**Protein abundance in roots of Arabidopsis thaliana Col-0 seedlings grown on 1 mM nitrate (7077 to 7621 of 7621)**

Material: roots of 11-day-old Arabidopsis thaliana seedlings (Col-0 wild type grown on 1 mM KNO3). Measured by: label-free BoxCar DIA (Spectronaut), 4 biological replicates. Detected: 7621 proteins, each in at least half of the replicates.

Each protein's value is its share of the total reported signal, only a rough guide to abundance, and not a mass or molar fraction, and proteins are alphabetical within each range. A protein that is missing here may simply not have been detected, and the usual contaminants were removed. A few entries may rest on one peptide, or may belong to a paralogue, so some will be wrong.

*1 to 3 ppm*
  At1g15200 – protein-protein interaction regulator family protein
  At1g26660 – Prefoldin chaperone subunit family protein
  At2g23940 – transmembrane protein (DUF788)
  At3g10080 – Germin-like protein subfamily 3 member 2
  At3g13690 – kinase with adenine nucleotide alpha hydrolases-like domain-containing protein
  At3g19660 – Uncharacterized protein
  At3g27560 – Protein kinase superfamily protein
  At4g00231 – ARM repeat superfamily protein
  At4g01090 – AT4G01090 protein
  At4g01210 – glycosyl transferase family 1 protein
  At4g22730 – Leucine-rich repeat protein kinase family protein
  At5g04550 – type-1 restriction enzyme mjaxp r protein (DUF668)
  At5g20970 – HSP20-like chaperones superfamily protein
  AT5G23760 – Copper transport protein family
  At5g51130 – Probable RNA methyltransferase At5g51130
  At5g66590 – CAP (Cysteine-rich secretory proteins%2C Antigen 5%2C and Pathogenesis-related 1 protein) superfamily protein
  ATG8H – Autophagy-related protein 8h
  CEPR1 – Receptor protein-tyrosine kinase CEPR1
  GC2 – Golgin candidate 2
  HVA22E – HVA22-like protein e
  KIN14I – Kinesin-like protein KIN-14I
  LECRK18 – L-type lectin-domain containing receptor kinase I.8
  NRPA1 – DNA-directed RNA polymerase I subunit 1
  NRT2.6 – High affinity nitrate transporter 2.6
  OFUT24 – O-fucosyltransferase 24
  PDLP5 – Plasmodesmata-located protein 5
  PUB42 – Putative U-box domain-containing protein 42
  RNR2A – Ribonucleoside-diphosphate reductase small chain A
  SBT2.5 – Subtilisin-like protease SBT2.5
  TRXM2 – Thioredoxin M2, chloroplastic
  TSM1 – Tapetum-specific methyltransferase 1
  VQ9 – VQ motif-containing protein 9

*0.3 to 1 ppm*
  ABC1K3 – Protein ACTIVITY OF BC1 COMPLEX KINASE 3, chloroplastic
  ACBP2 – Acyl-CoA-binding domain-containing protein 2
  AFC3 – Serine/threonine-protein kinase AFC3
  AGD3 – ADP-ribosylation factor GTPase-activating protein AGD3
  ALT3 – Acyl-acyl carrier protein thioesterase ATL3, chloroplastic
  AOX3 – Ubiquinol oxidase 3, mitochondrial
  APD2 – E3 ubiquitin-protein ligase APD2
  At1g02870 – nucleolar-like protein
  AT1G04530 – Tetratricopeptide repeat (TPR)-like superfamily protein
  At1g04990 – Zinc finger CCCH domain-containing protein 3
  At1g05840 – Eukaryotic aspartyl protease family protein
  At1g06200 – Peptidase S24/S26A/S26B/S26C family protein
  AT1G07030 – Mitochondrial substrate carrier family protein
  At1g10095 – Protein prenylyltransferase superfamily protein
  At1g11320 – GDSL esterase/lipase
  At1g14710 – hydroxyproline-rich glycoprotein family protein
  At1g15270 – Translation machinery associated TMA7
  At1g15280 – CASC3/Barentsz eIF4AIII binding protein
  At1g24300 – GYF domain-containing protein
  At1g27000 – GRIP/coiled-coil protein%2C putative (DUF1664)
  At1g34270 – Exostosin family protein
  At1g50660 – actin cytoskeleton-regulatory complex pan-like protein
  AT1G53980 – Ubiquitin-like superfamily protein
  At1g55760 – BTB/POZ domain-containing protein At1g55760
  At1g67410 – Exostosin family protein
  At1g79390 – centrosomal protein
  AT1G80210 – Mov34/MPN/PAD-1 family protein
  At1g80890 – GAG1At protein
  At2g02730 – GRIP/coiled-coil protein%2C putative (DUF1664)
  At2g02780 – Probable LRR receptor-like serine/threonine-protein kinase At2g02780
  At2g04235 – Knl1 C-terminal RWD domain-containing protein
  At2g05753 – Uncharacterized protein
  At2g07215 – Uncharacterized protein
  At2g10950 – BSD domain-containing protein
  At2g14285 – Small nuclear ribonucleoprotein family protein
  At2g21440 – RNA-binding (RRM/RBD/RNP motifs) family protein
  At2g21830 – Cysteine/Histidine-rich C1 domain family protein
  At2g25940 – Vacuolar-processing enzyme alpha-isozyme
  At2g31800 – Integrin-linked protein kinase family
  At2g32580 – transmembrane protein%2C putative (DUF1068)
  At2g33300 – Transcription elongation factor (TFIIS) family protein
  At2g37160 – Transducin/WD40 repeat-like superfamily protein
  At2g40110 – Yippee family putative zinc-binding protein
  At2g40770 – RING-finger%2C DEAD-like helicase%2C PHD and SNF2 domain-containing protein
  At2g42230 – C-CAP/cofactor C-like domain-containing protein
  At2g42760 – DUF1685 family protein
  At2g43590 – Endochitinase At2g43590
  At2g44870 – replicase polyprotein 1ab protein
  At2g46060 – transmembrane protein-like protein
  At2g46900 – transcription factor-like protein
  At3g03230 – alpha/beta-Hydrolases superfamily protein
  At3g04820 – Pseudouridine synthase family protein
  At3g05520 – F-actin-capping protein subunit alpha
  At3g08760 – Protein kinase superfamily protein
  At3g08947 – ARM repeat superfamily protein
  At3g09550 – Ankyrin repeat family protein
  At3g10020 – plant/protein
  At3g11290 – Myb/SANT-like DNA-binding domain protein
  At3g12170 – Chaperone DnaJ-domain superfamily protein
  At3g16900 – Protein LURP-one-related 13
  At3g19895 – RING/U-box superfamily protein
  At3g21300 – RNA methyltransferase family protein
  AT3G22810 – auxin canalization protein (DUF828)
  At3g22845 – Transmembrane emp24 domain-containing protein p24beta3
  At3g23190 – HR-like lesion-inducing protein-like protein
  At3g27950 – GDSL esterase/lipase At3g27950
  At3g30280 – HXXXD-type acyl-transferase family protein
  AT3G45230 – hydroxyproline-rich glycoprotein family protein
  AT3G48050 – protein SUO
  At3g49310 – Major facilitator superfamily protein
  At3g51620 – PAP/OAS1 substrate-binding domain superfamily
  AT3G57220 – Glycosyl transferase family 4 protein
  AT3G57630 – exostosin family protein
  At3g62110 – Pectin lyase-like superfamily protein
  At4g01000 – Ubiquitin-like superfamily protein
  AT4G03260 – Outer arm dynein light chain 1 protein
  At4g11670 – DNA topoisomerase 4 subunit B (DUF810)
  AT4G16330 – 2-oxoglutarate (2OG) and Fe(II)-dependent oxygenase superfamily protein
  At4g25180 – RNA polymerase III RPC4
  At4g27680 – P-loop containing nucleoside triphosphate hydrolases superfamily protein
  At4g28020 – tRNA-thr(GGU) m(6)t(6)A37 methyltransferase
  At4g33740 – myb-like protein X
  At4g38260 – transport/golgi organization-like protein (DUF833)
  At5g01090 – Concanavalin A-like lectin family protein
  At5g06220 – LETM1-like protein
  At5g07850 – HXXXD-type acyl-transferase family protein
  At5g14550 – Core-2/I-branching beta-1%2C6-N-acetylglucosaminyltransferase family protein
  AT5G16520 – transmembrane protein
  At5g19070 – SNARE associated Golgi protein family
  At5g19900 – PRLI-interacting factor
  At5g23590 – DNAJ heat shock N-terminal domain-containing protein
  At5g25240 – stress induced protein
  At5g27490 – Integral membrane Yip1 family protein
  At5g39110 – Germin-like protein subfamily 1 member 14
  At5g39230 – TFIIB zinc-binding protein
  At5g42660 – DNA-directed RNA polymerase subunit beta (DUF616)
  At5g43910 – pfkB-like carbohydrate kinase family protein
  At5g48800 – BTB/POZ domain-containing protein At5g48800
  At5g51180 – alpha/beta-Hydrolases superfamily protein
  At5g51840 – junctophilin-like protein
  AT5G53670 – transmembrane protein
  At5g55040 – DNA-binding bromodomain-containing protein
  At5g55060 – Rab3 GTPase-activating protein catalytic subunit
  At5g55670 – RNA-binding (RRM/RBD/RNP motifs) family protein
  At5g56590 – Glucan endo-1,3-beta-glucosidase 13
  At5g58510 – Rab3 GTPase-activating protein catalytic protein
  AT5G59920 – Cysteine/Histidine-rich C1 domain family protein
  At5g61570 – Protein kinase superfamily protein
  At5g62770 – membrane-associated kinase regulator%2C putative (DUF1645)
  At5g63280 – C2H2-like zinc finger protein
  At5g64850 – sorbin/SH3 domain protein
  AT5G64950 – Mitochondrial transcription termination factor family protein
  At5g64970 – Probable mitochondrial adenine nucleotide transporter BTL3
  At5g65520 – Tetratricopeptide repeat (TPR)-like superfamily protein
  At5g65687 – Probable sphingolipid transporter spinster homolog 1
  AUL1 – Auxilin-like protein 1
  BLI – Protein BLISTER
  BRIX1-1 – Ribosome biogenesis protein BRX1 homolog 1
  CBP60G – Calmodulin-binding protein 60 G
  CCS1 – Cytochrome c biogenesis protein CCS1, chloroplastic
  CEL3 – Endoglucanase 9
  CHI – Endochitinase CHI
  CHIP – E3 ubiquitin-protein ligase CHIP
  CLPX1 – CLP protease regulatory subunit CLPX1, mitochondrial
  CML43 – Probable calcium-binding protein CML43
  CPN60B2 – Chaperonin 60 subunit beta 2, chloroplastic
  CPP1 – Protein CHAPERONE-LIKE PROTEIN OF POR1, chloroplastic
  CRWN3 – Protein CROWDED NUCLEI 3
  CXE20 – Carboxylesterase 20
  CYP72A15 – Cytochrome P450 72A15
  CYP81F1 – Cytochrome P450 81F1
  CYS1 – Cysteine proteinase inhibitor 1
  DGP3 – DAR GTPase 3, chloroplastic
  DSS1(I) – Protein DELETION OF SUV3 SUPPRESSOR 1(I)
  DTX27 – Protein DETOXIFICATION 27
  ECT1 – YTH domain-containing protein ECT1
  EDR2 – Protein ENHANCED DISEASE RESISTANCE 2
  EMB2247 – Valine--tRNA ligase, chloroplastic/mitochondrial 2
  ETFQO – Electron transfer flavoprotein-ubiquinone oxidoreductase, mitochondrial
  ETR1 – Ethylene receptor 1
  FANCM – DEAD-box ATP-dependent RNA helicase FANCM
  FH11 – Formin-like protein 11
  FIS1B – Mitochondrial fission 1 protein B
  FOLB2 – Dihydroneopterin aldolase 2
  FOX5 – Berberine bridge enzyme-like 7
  FRS5 – Protein FAR1-RELATED SEQUENCE 5
  GNA1 – Glucosamine 6-phosphate N-acetyltransferase
  GPX8 – Probable glutathione peroxidase 8
  GSTU6 – Glutathione S-transferase U6
  GTG1 – GPCR-type G protein 1
  HIRA – Protein HIRA
  HMGB3 – High mobility group B protein 3
  HMT3 – Homocysteine S-methyltransferase 3
  HYH – Transcription factor HY5-like
  IRE1B – Serine/threonine-protein kinase/endoribonuclease IRE1b
  ISPF – 2-C-methyl-D-erythritol 2,4-cyclodiphosphate synthase, chloroplastic
  KO – Ent-kaurene oxidase, chloroplastic
  KRP4 – Cyclin-dependent kinase inhibitor 4
  LCAT3 – Phospholipase A(1) LCAT3
  LCV2 – Protein LIKE COV 2
  LTPG10 – Non-specific lipid transfer protein GPI-anchored 10
  LUH – Transcriptional corepressor LEUNIG_HOMOLOG
  MBD2 – Methyl-CpG-binding domain-containing protein 2
  MCM7 – DNA replication licensing factor MCM7
  MCU1 – Calcium uniporter protein 1, mitochondrial
  MPC1 – Mitochondrial pyruvate carrier 1
  MPK4 – Mitogen-activated protein kinase 4
  NDX – Nodulin homeobox
  NFYC1 – Nuclear transcription factor Y subunit C-1
  NIFU2 – NifU-like protein 2, chloroplastic
  NIK2 – Protein NSP-INTERACTING KINASE 2
  NPF4.6 – Protein NRT1/ PTR FAMILY 4.6
  NRAMP4 – Metal transporter Nramp4
  NTR1 – Thioredoxin reductase 1, mitochondrial
  OFUT31 – O-fucosyltransferase 31
  P67 – Pentatricopeptide repeat-containing protein At4g16390, chloroplastic
  PABN2 – Polyadenylate-binding protein 2
  PAP28 – Probable inactive purple acid phosphatase 28
  PAT1H1 – Protein PAT1 homolog 1
  PCMP-E87 – Putative pentatricopeptide repeat-containing protein At3g01580
  PEX19-2 – Peroxisome biogenesis protein 19-2
  PFK4 – ATP-dependent 6-phosphofructokinase 4, chloroplastic
  PIE1 – Protein PHOTOPERIOD-INDEPENDENT EARLY FLOWERING 1
  PIGM – GPI mannosyltransferase 1
  PIR – Protein PIR
  PME61 – Probable pectinesterase/pectinesterase inhibitor 61
  PP16-1 – 16 kDa phloem protein 1
  PRMT16 – Protein arginine N-methyltransferase 1.6
  PUB38 – U-box domain-containing protein 38
  PYM – Partner of Y14 and mago
  RABA4C – Ras-related protein RABA4c
  RBL12 – RHOMBOID-like protein 12, mitochondrial
  RBM25 – RNA-binding motif protein 25
  REM22 – B3 domain-containing protein REM22
  REN1 – Rho GTPase-activating protein REN1
  REV3 – DNA polymerase zeta catalytic subunit
  RH27 – DEAD-box ATP-dependent RNA helicase 27
  RH34 – DEAD-box ATP-dependent RNA helicase 34
  RPL21E – Large ribosomal subunit protein eL21x/eL21w
  rpl22 – Large ribosomal subunit protein uL22c
  RPL27 – Large ribosomal subunit protein bL27c
  RPP1B – Large ribosomal subunit protein P1z
  RPS9 – Small ribosomal subunit protein uS9c
  RSA1 – Protein SHORT ROOT IN SALT MEDIUM 1
  RZ1A – Glycine-rich RNA-binding protein RZ1A
  SBE2.2 – 1,4-alpha-glucan-branching enzyme 2-2, chloroplastic/amyloplastic
  SEC16B – Protein transport protein SEC16B homolog
  SGR2 – Phospholipase SGR2
  SMC4 – Structural maintenance of chromosomes protein 4
  SSL2 – Protein STRICTOSIDINE SYNTHASE-LIKE 2
  STO9 – Cytosolic sulfotransferase 9
  SYP61 – Syntaxin-61
  SZE1 – Serine/threonine-protein kinase SZE1
  TBR – Protein trichome birefringence
  TKPR2 – Tetraketide alpha-pyrone reductase 2
  TMN5 – Transmembrane 9 superfamily member 5
  TPT – Triose phosphate/phosphate translocator TPT, chloroplastic
  TSO2 – Ribonucleoside-diphosphate reductase small chain C
  U2AF65B – Splicing factor U2af large subunit B
  URGT2 – UDP-rhamnose/UDP-galactose transporter 2
  VSP1 – Vegetative storage protein 1
  VTE6 – Protein VTE6, chloroplastic
  WDL4 – Protein WVD2-like 4
  WEL2 – Protein WEAK CHLOROPLAST MOVEMENT UNDER BLUE LIGHT-like 2
  WHY1 – Single-stranded DNA-binding protein WHY1, chloroplastic
  WHY3 – Single-stranded DNA-binding protein WHY3, chloroplastic
  WSD1 – Wax ester synthase/diacylglycerol acyltransferase 1
  ZFP6 – Zinc finger protein 6

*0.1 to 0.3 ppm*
  AHL25 – AT-hook motif nuclear-localized protein 25
  AMY1 – Alpha-amylase 1
  ARC6 – Protein ACCUMULATION AND REPLICATION OF CHLOROPLASTS 6, chloroplastic
  At1g04930 – hydroxyproline-rich glycoprotein family protein
  At1g10850 – Leucine-rich repeat protein kinase family protein
  AT1G12740 – cytochrome P450%2C family 87%2C subfamily A%2C polypeptide 2
  At1g17940 – Endosomal targeting BRO1-like domain-containing protein
  At1g23160 – Auxin-responsive GH3 family protein
  At1g53880 – translation initiation factor eIF-2B subunit alpha
  At1g56230 – enolase (DUF1399)
  At1g64385 – transmembrane protein
  At1g79260 – Peroxynitrite isomerase Rv2717c
  At2g15270 – PRKR-interacting protein
  At2g16790 – Gluconokinase
  At2g19390 – serine/arginine repetitive matrix protein
  At2g32910 – DCD (Development and Cell Death) domain protein
  At2g37660 – Uncharacterized protein At2g37660, chloroplastic
  At2g39360 – Probable receptor-like protein kinase At2g39360
  At3g01760 – Lysine histidine transporter-like 4
  At3g09570 – Lung seven transmembrane receptor family protein
  At3g12950 – Trypsin family protein
  At3g19000 – 2-oxoglutarate (2OG) and Fe(II)-dependent oxygenase superfamily protein
  At3g25700 – Eukaryotic aspartyl protease family protein
  At3g28700 – NADH dehydrogenase ubiquinone complex I%2C assembly factor-like protein (DUF185)
  At3g47850 – tRNA (Ile)-lysidine synthase
  At3g51010 – protein translocase subunit
  AT3G57000 – nucleolar essential protein-like protein
  At3g59110 – Protein kinase superfamily protein
  At3g60270 – Cupredoxin superfamily protein
  AT4G10030 – alpha/beta-Hydrolases superfamily protein
  At4g10930 – Uncharacterized protein At4g10930
  At4g11300 – ROH1%2C putative (DUF793)
  AT4G13540 – golgin family A protein
  At4g13615 – At4g13612
  At4g25300 – 2-oxoglutarate (2OG) and Fe(II)-dependent oxygenase superfamily protein
  AT4G27010 – ribosome 60S biogenesis amino-terminal protein
  At4g39955 – alpha/beta-Hydrolases superfamily protein
  At5g07080 – HXXXD-type acyl-transferase family protein
  At5g23680 – Sterile alpha motif (SAM) domain-containing protein
  AT5G25780 – eukaryotic translation initiation factor 3B-2
  At5g39130 – Germin-like protein subfamily 1 member 16
  At5g40710 – zinc finger (C2H2 type) family protein
  AT5G42840 – Cysteine/Histidine-rich C1 domain family protein
  At5g49400 – zinc knuckle (CCHC-type) family protein
  CAF1-6 – Probable CCR4-associated factor 1 homolog 6
  CRK26 – Cysteine-rich receptor-like protein kinase 26
  CYCH1-1 – Cyclin-H1-1
  CYCT1-5 – Cyclin-T1-5
  CYSTM12 – Protein CYSTEINE-RICH TRANSMEMBRANE MODULE 12
  EML1 – Protein EMSY-LIKE 1
  EXPA11 – Expansin-A11
  FAS4 – ATP-dependent RNA helicase DEAH13
  HPGT2 – Hydroxyproline O-galactosyltransferase HPGT2
  HVA22A – HVA22-like protein a
  HXK3 – Hexokinase-3
  IP5P1 – Type I inositol polyphosphate 5-phosphatase 1
  LARP6B – La-related protein 6B
  LECRK31 – Probable inactive L-type lectin-domain containing receptor kinase III.1
  MED20A – Mediator of RNA polymerase II transcription subunit 20a
  MTP9 – Metal tolerance protein 9
  NFYA4 – Nuclear transcription factor Y subunit A-4
  NHL6 – NDR1/HIN1-like protein 6
  NPF5.11 – Protein NRT1/ PTR FAMILY 5.11
  PBL27 – Serine/threonine-protein kinase PBL27
  PCMP-H18 – Pentatricopeptide repeat-containing protein At1g09410, mitochondrial
  PFD5 – Prefoldin subunit 5
  PILS3 – Protein PIN-LIKES 3
  RANBPM – Ran-binding protein M homolog
  RPL17B – Large ribosomal subunit protein uL22y
  SARD4 – Protein SAR DEFICIENT 4
  SBT1.9 – Subtilisin-like protease SBT1.9
  SCPL6 – Serine carboxypeptidase-like 6
  THAL – Protein THALLO
  TTL3 – Inactive TPR repeat-containing thioredoxin TTL3
  UBC9 – SUMO-conjugating enzyme UBC9
  UBP5 – Ubiquitin carboxyl-terminal hydrolase 5

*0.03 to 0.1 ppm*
  At1g52640 – Pentatricopeptide repeat-containing protein At1g52640, mitochondrial
  At2g15320 – Leucine-rich repeat (LRR) family protein
  At2g29020 – Rab5-interacting family protein
  AT3G60310 – acyl-CoA synthetase family protein
  At4g35110 – phospholipase-like protein (PEARLI 4) family protein
  At5g38890 – Nucleic acid-binding%2C OB-fold-like protein
  DUF7 – DUF724 domain-containing protein 7
  MNM1 – Protein METABOLIC NETWORK MODULATOR 1
  VIPP1 – Membrane-associated protein VIPP1, chloroplastic

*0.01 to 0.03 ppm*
  At2g23120 – Late embryogenesis abundant protein%2C group 6
  LECRKS5 – Probable L-type lectin-domain containing receptor kinase S.5
  PMAT1 – Phenolic glucoside malonyltransferase 1
  SULTR4;1 – Sulfate transporter 4.1, chloroplastic
  SUVH3 – Histone-lysine N-methyltransferase, H3 lysine-9 specific SUVH3
  WEL1 – Protein WEAK CHLOROPLAST MOVEMENT UNDER BLUE LIGHT-like 1

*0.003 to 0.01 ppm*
  AGD4 – ADP-ribosylation factor GTPase-activating protein AGD4
  At2g26200 – S-adenosyl-L-methionine-dependent methyltransferases superfamily protein
  At2g44020 – Mitochondrial transcription termination factor family protein
  At3g26910 – hydroxyproline-rich glycoprotein family protein
  AT3G62200 – Putative endonuclease or glycosyl hydrolase
  At4g19185 – WAT1-related protein At4g19185
  At4g32610 – copper ion binding protein
  At5g43520 – Cysteine/Histidine-rich C1 domain family protein
  At5g55125 – Ribosomal protein L31
  BXL3 – Beta-D-xylosidase 3
  CPK11 – Calcium-dependent protein kinase 11
  DHS – Deoxyhypusine synthase
  DME – Transcriptional activator DEMETER
  EXL3 – Protein EXORDIUM-like 3
  LTP8 – Non-specific lipid-transfer protein 8
  PNC1 – Peroxisomal adenine nucleotide carrier 1
  PRMT6 – Probable protein arginine N-methyltransferase 6
  RANBP1C – Ran-binding protein 1 homolog c
  SWI3C – SWI/SNF complex subunit SWI3C

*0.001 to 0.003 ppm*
  2A6 – 1-aminocyclopropane-1-carboxylate oxidase homolog 5
  ABCB5 – ABC transporter B family member 5
  ABCC6 – ABC transporter C family member 6
  ABCI8 – Iron-sulfur cluster assembly SufBD family protein ABCI8, chloroplastic
  ADT4 – Arogenate dehydratase 4, chloroplastic
  AHL24 – AT-hook motif nuclear-localized protein 24
  ALDH11A3 – NADP-dependent glyceraldehyde-3-phosphate dehydrogenase
  APC6 – Anaphase-promoting complex subunit 6
  APRF1 – Protein ANTHESIS POMOTING FACTOR 1
  ARPN – Basic blue protein
  ASG2 – Protein ALTERED SEED GERMINATION 2
  At1g01630 – Sec14p-like phosphatidylinositol transfer family protein
  At1g06070 – Basic-leucine zipper (bZIP) transcription factor family protein
  At1g06650 – 1-aminocyclopropane-1-carboxylate oxidase homolog 3
  At1g08880 – Probable histone H2AXa
  At1g10350 – DNAJ heat shock family protein
  At1g11170 – lysine ketoglutarate reductase trans-splicing-like protein (DUF707)
  At1g11380 – PLAC8 family protein
  At1g11540 – Sulfite exporter TauE/SafE family protein 1
  At1g12730 – GPI transamidase subunit PIG-U
  At1g14390 – Probable LRR receptor-like serine/threonine-protein kinase At1g14390
  At1g27020 – plant/protein
  At1g27170 – transmembrane receptors / ATP binding protein
  At1g29800 – RING/FYVE/PHD-type zinc finger family protein
  At1g29960 – Peptidase S24/S26A/S26B/S26C family protein
  At1g48200 – At1g48200
  At1g50060 – CAP (Cysteine-rich secretory proteins%2C Antigen 5%2C and Pathogenesis-related 1 protein) superfamily protein
  At1g52530 – Hus1-like protein
  At1g52910 – fiber (DUF1218)
  At1g55960 – Polyketide cyclase/dehydrase and lipid transport superfamily protein
  At1g58110 – Basic-leucine zipper (bZIP) transcription factor family protein
  At1g60990 – Putative transferase At1g60990, chloroplastic
  AT1G61980 – Mitochondrial transcription termination factor family protein
  At1g63420 – O-glucosyltransferase-like protein (DUF821)
  At1g66235 – no-apical-meristem-associated carboxy-terminal domain protein
  At1g67420 – Zn-dependent exopeptidases superfamily protein
  AT1G71190 – senescence associated gene 18
  At1g71950 – Proteinase inhibitor%2C propeptide
  At1g73160 – UDP-Glycosyltransferase superfamily protein
  At2g16595 – Translocon-associated protein (TRAP)%2C alpha subunit
  At2g17670 – Pentatricopeptide repeat-containing protein At2g17670
  At2g18193 – AAA-ATPase At2g18193
  At2g20050/At2g20040 – Protein phosphatase 2C and cyclic nucleotide-binding/kinase domain-containing protein
  AT2G36170 – 60S ribosomal protein L40-1
  At2g36430 – transmembrane protein%2C putative (DUF247)
  At2g38790 – Uncharacterized protein At2g38790
  At3g04560 – nucleolar/coiled-body phosphoprotein
  At3g05940 – organic solute transporter ostalpha protein (DUF300)
  At3g10760 – Homeodomain-like superfamily protein
  At3g10810 – zinc finger (C3HC4-type RING finger) family protein
  At3g12540 – ternary complex factor MIP1 leucine-zipper protein (Protein of unknown function%2C DUF547)
  At3g13910 – Uncharacterized protein
  At3g15220 – Protein kinase superfamily protein
  At3g18170 – Glycosyltransferase family 61 protein
  At3g24080 – KRR1 family protein
  At3g28580 – AAA-ATPase At3g28580
  At3g29680 – BAHD acyltransferase At3g29680
  At3g30380 – alpha/beta-Hydrolases superfamily protein
  At3g43610 – Spc97 / Spc98 family of spindle pole body (SBP) component
  AT3G57970 – Emsy N Terminus (ENT)/ plant Tudor-like domains-containing protein
  At4g02360 – transmembrane protein%2C putative (Protein of unknown function%2C DUF538)
  AT4G02720 – Ras-induced vulval development antagonist protein
  At4g05360 – Zinc knuckle (CCHC-type) family protein
  At4g08330 – Uncharacterized protein At4g08330, chloroplastic
  At4g13720 – Inosine triphosphate pyrophosphatase
  At4g14100 – Uncharacterized protein At4g14100
  At4g15310 – cytochrome P450%2C family 702%2C subfamily A%2C polypeptide 3
  At4g15955 – alpha/beta-Hydrolases superfamily protein
  At4g16380 – Heavy metal transport/detoxification superfamily protein
  At4g16800 – Probable enoyl-CoA hydratase 2, mitochondrial
  At4g19890 – Pentatricopeptide repeat-containing protein At4g19890
  At4g19975 – nucleotide-diphospho-sugar transferase family protein
  At4g20330 – Transcription initiation factor TFIIE%2C beta subunit
  At4g23440 – Disease resistance protein (TIR-NBS class)
  At4g30490 – AFG1-like ATPase family protein
  At4g33110 – S-adenosyl-L-methionine-dependent methyltransferases superfamily protein
  At4g37820 – transmembrane protein
  At5g01350 – UvrABC system C protein
  AT5G03880 – Thioredoxin family protein
  At5g03905 – Iron-sulfur assembly protein IscA-like 2, mitochondrial
  AT5G04750 – F1F0-ATPase inhibitor protein
  At5g10800 – Protein RRC1-like
  At5g11970 – ABC family ABC transporter%2C putative (DUF3511)
  At5g13200 – GEM-like protein 5
  At5g13890 – plant viral-response family protein (DUF716)
  At5g16400 – Thioredoxin F2, chloroplastic
  At5g18500 – Probable receptor-like protein kinase At5g18500
  At5g24165 – (thale cress) hypothetical protein
  At5g24340 – 3'-5' exonuclease domain-containing protein
  AT5G43630 – zinc knuckle (CCHC-type) family protein
  At5g47170 – Uncharacterized protein
  At5g66840 – SAP domain-containing protein
  ATB – F-box protein At-B
  ATG8E – Autophagy-related protein 8e
  AUG4 – AUGMIN subunit 4
  BHLH30 – Transcription factor bHLH30
  BRL2 – Serine/threonine-protein kinase BRI1-like 2
  CCaP3 – Cytosolic calcium-binding protein 3
  CHLD – Magnesium-chelatase subunit ChlD, chloroplastic
  CHMP1B – ESCRT-related protein CHMP1B
  CIPK8 – CBL-interacting serine/threonine-protein kinase 8
  CKL4 – Casein kinase 1-like protein 4
  CKS1 – Cyclin-dependent kinases regulatory subunit 1
  COX17-2 – Cytochrome c oxidase copper chaperone 2
  CPSF30 – 30-kDa cleavage and polyadenylation specificity factor 30
  CRK38 – Cysteine-rich receptor-like protein kinase 38
  DIR19 – Dirigent protein 19
  DMP3 – Protein DMP3
  EHD2 – EH domain-containing protein 2
  FKBP20-1 – Peptidyl-prolyl cis-trans isomerase FKBP20-1
  FUC1 – Alpha-L-fucosidase 1
  GA2OX6 – Gibberellin 2-beta-dioxygenase 6
  GASA10 – Gibberellin-regulated protein 10
  GLR2.9 – Glutamate receptor 2.9
  GNT2 – Alpha-1,6-mannosyl-glycoprotein 2-beta-N-acetylglucosaminyltransferase
  GPX3 – Probable glutathione peroxidase 3, mitochondrial
  GRXC13 – Glutaredoxin-C13
  GRXS11 – Monothiol glutaredoxin-S11
  HAKAI – E3 ubiquitin-protein ligase HAKAI homolog
  HEN1 – Small RNA 2'-O-methyltransferase
  HIPP09 – Heavy metal-associated isoprenylated plant protein 9
  HSP70-18 – Heat shock 70 kDa protein 18
  IPMS2 – 2-isopropylmalate synthase 2, chloroplastic
  KTI6 – Kunitz trypsin inhibitor 6
  KU70 – ATP-dependent DNA helicase 2 subunit KU70
  LESV – Protein LIKE EARLY STARVATION, chloroplastic
  MAP70.3 – Microtubule-associated protein 70-3
  MED15A – Mediator of RNA polymerase II transcription subunit 15a
  MEKK1 – Mitogen-activated protein kinase kinase kinase 1
  MIC10 – MICOS complex subunit MIC10
  MORF3 – Multiple organellar RNA editing factor 3, mitochondrial
  MPP10 – M phase phosphoprotein 10
  MSRB1 – Peptide methionine sulfoxide reductase B1, chloroplastic
  NIK1 – Protein NSP-INTERACTING KINASE 1
  NPSN12 – Novel plant SNARE 12
  NRG2 – Nitrate regulatory gene2 protein
  NTAQ1 – Protein N-terminal glutamine amidohydrolase
  P4H7 – Probable prolyl 4-hydroxylase 7
  PAT13 – Probable protein S-acyltransferase 13
  PDLP2 – Plasmodesmata-located protein 2
  PKP4 – Plastidial pyruvate kinase 4, chloroplastic
  PLA2-BETA – Phospholipase A2-beta
  PLDALPHA4 – Phospholipase D alpha 4
  PLP4 – Patatin-like protein 4
  PP2C64 – Probable protein phosphatase 2C 64
  PPD4 – PsbP domain-containing protein 4, chloroplastic
  PREP2 – Presequence protease 2, chloroplastic/mitochondrial
  PROPEP1 – Precursor of elicitor peptide 1
  PUX13 – Plant UBX domain-containing protein 13
  REC2 – Protein REDUCED CHLOROPLAST COVERAGE 2
  RPL24 – Large ribosomal subunit protein uL24c
  RPS13B – Small ribosomal subunit protein uS15y
  RTH – Protein RTE1-HOMOLOG
  SPP3A – Probable sucrose-phosphatase 3a
  SQE3 – Squalene epoxidase 3
  SR30 – Serine/arginine-rich splicing factor SR30
  SRK2E – Serine/threonine-protein kinase SRK2E
  SUC3 – Sucrose transport protein SUC3
  TBL23 – Protein trichome birefringence-like 23
  TBL32 – Protein trichome birefringence-like 32
  TCP8 – Transcription factor TCP8
  TIM22-4 – Mitochondrial import inner membrane translocase subunit TIM22-4
  UBA1B – UBP1-associated proteins 1B
  VQ22 – VQ motif-containing protein 22
  WDS – WD repeat-containing protein WDS homolog
  WRKY25 – Probable WRKY transcription factor 25
  WRKY7 – Probable WRKY transcription factor 7
  YSL8 – Probable metal-nicotianamine transporter YSL8
  ZOP1 – Zinc finger protein ZOP1

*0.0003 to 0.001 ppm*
  ARAC8 – Rac-like GTP-binding protein ARAC8
  At1g61760 – Late embryogenesis abundant (LEA) hydroxyproline-rich glycoprotein family
  At1g80030 – Molecular chaperone Hsp40/DnaJ family protein
  At3g01810 – EEIG1/EHBP1 protein amino-terminal domain protein
  AT5G48240 – Rrp15p protein
  UBC28 – Ubiquitin-conjugating enzyme E2 28